**A0A287P7Q0 (PEROXIDASE_4 domain-containing protein) in Hordeum vulgare**

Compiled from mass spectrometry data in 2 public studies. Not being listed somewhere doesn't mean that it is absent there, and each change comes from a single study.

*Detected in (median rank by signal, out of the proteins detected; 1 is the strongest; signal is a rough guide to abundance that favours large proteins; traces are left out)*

  root tip [#83 of 3900 (1 study)]
  root [#96 of 1900 (1 study)]
  shoot [#200 of 1800 (1 study)]

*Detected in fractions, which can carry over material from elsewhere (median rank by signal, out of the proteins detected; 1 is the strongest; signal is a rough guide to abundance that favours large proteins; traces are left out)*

  root tip, chromosome-depleted fraction [#320 of 4200 (1 study)]
  root tip, chromosomes [#450 of 3400 (1 study)]